Rattus norvegicus Psmc3ip Homologous-pairing protein 2 homolog

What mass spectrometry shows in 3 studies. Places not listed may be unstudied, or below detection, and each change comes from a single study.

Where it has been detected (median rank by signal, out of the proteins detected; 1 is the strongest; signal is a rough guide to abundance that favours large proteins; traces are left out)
- heart primordium; no. 4200 of 7200 (1 study)
- testis; no. 3900 of 5600 (1 study)
- INS-1E cells; no. 5500 of 10000 (1 study)